# Glu-Tyr

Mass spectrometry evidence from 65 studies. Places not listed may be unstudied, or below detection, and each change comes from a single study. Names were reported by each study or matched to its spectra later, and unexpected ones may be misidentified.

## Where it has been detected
* blood serum (Mus musculus) | 4 studies
* blood plasma (Mus musculus) | 3 studies
* lung (Mus musculus) | 3 studies
* feces (Mus musculus) | 3 studies
* cultured cells (Synechococcus elongatus) | 3 studies
* seed (Arachis hypogaea) | 2 studies
* feces (Homo sapiens) | 2 studies
* blood serum (Homo sapiens) | 2 studies
* A549 cells (Homo sapiens) | 2 studies
* kidney (Mus musculus) | 2 studies
* ileum (Mus musculus) | 2 studies
* onion (Allium cepa) | 1 study
* cultured cells (Amycolatopsis japonicum) | 1 study
* skeletal muscle (Bos taurus) | 1 study
* algal tissue (Dasysiphonia japonica) | 1 study
* cultured cells (Fischerella muscicola) | 1 study
* larva (Galleria mellonella) | 1 study
* seed (Glycine max) | 1 study
* tofu (Glycine max) | 1 study
* plant tissue (Glycine max) | 1 study
* soy-based feed (Glycine max) | 1 study
* MDA-MB-231 cells (Homo sapiens) | 1 study
* PLC cells (Homo sapiens) | 1 study
* blood plasma (Homo sapiens) | 1 study
* stool (Homo sapiens) | 1 study
* colon (Homo sapiens) | 1 study
* A549 cells (Homo sapiens with Rickettsia parkeri) | 1 study
* plant tissue (Indigofera bungeana) | 1 study
* foregut and midgut (Kyphosus cinerascens) | 1 study
* pyloric caeca (Kyphosus cinerascens) | 1 study
* foregut and midgut (Kyphosus hawaiiensis) | 1 study
* pyloric caeca (Kyphosus hawaiiensis) | 1 study
* foregut and midgut (Kyphosus sandwicensis) | 1 study
* pyloric caeca (Kyphosus sandwicensis) | 1 study
* foregut and midgut (Kyphosus vaigiensis) | 1 study
* cultured cells (Lacticaseibacillus casei) | 1 study
* cultured cells (Mastigocladus laminosus) | 1 study
* ileal contents (Mus musculus) | 1 study
* small intestine contents (Mus musculus) | 1 study
* small intestine (Mus musculus) | 1 study
* cecum (Mus musculus) | 1 study
* duodenum (Mus musculus) | 1 study
* jejunum (Mus musculus) | 1 study
* small intestinal content (Mus musculus) | 1 study
* brain (Mus musculus) | 1 study
* spleen (Mus musculus) | 1 study
* thymus (Mus musculus) | 1 study
* bronchoalveolar lavage fluid (Mus musculus) | 1 study
* small intestine lumen (Mus sp.) | 1 study
* cultured cells (Nostoc punctiforme) | 1 study
* blood (Papio) | 1 study
* cultured cells (Pleurocapsa sp. PCC 7327) | 1 study
* cultured cells (Pseudomonas aeruginosa) | 1 study
* blood plasma (Rattus norvegicus) | 1 study
* cecum (Rattus norvegicus) | 1 study
* liver (Rattus norvegicus) | 1 study
* fruit mesocarp (Solanum lycopersicum) | 1 study
* seedling (Solanum lycopersicum) | 1 study
* fruit skin (Solanum lycopersicum) | 1 study
* stem (Solanum lycopersicum) | 1 study
* tomato (Solanum lycopersicum) | 1 study
* french fries (Solanum tuberosum) | 1 study
* root (Sorghum bicolor) | 1 study
* cultured cells (Stanieria cyanosphaera) | 1 study
* algae extract (Synechococcus) | 1 study
* algae extract (Synechococcus sp.) | 1 study
* cultured cells (Trichormus variabilis) | 1 study
* corn (Zea mays) | 1 study
* algae extract (algae) | 1 study
* algae (algae (species not stated)) | 1 study
* seawater (microbial community) | 1 study
* sewage sludge (microbial community) | 1 study
* feces (microbial community with Nasua nasua) | 1 study
* feces (microbial community with Panthera pardus) | 1 study
* feces (microbial community with Panthera tigris) | 1 study
* eutrophic fishpond (microbial community) | 1 study
* sea foam (microbial community) | 1 study
* small intestine lumen (microbial community with Homo sapiens) | 1 study
* stool (microbial community with Homo sapiens) | 1 study
* tempeh (food fermentation metagenome) | 1 study
* cooked cucumber (food metagenome) | 1 study
* tofu (food metagenome) | 1 study
* algae extract (unidentified marine algae) | 1 study
* food (various food source organisms) | 1 study

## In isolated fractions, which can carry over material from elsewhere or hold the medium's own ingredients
* cultured cells, culture medium (Synechococcus elongatus) | 1 study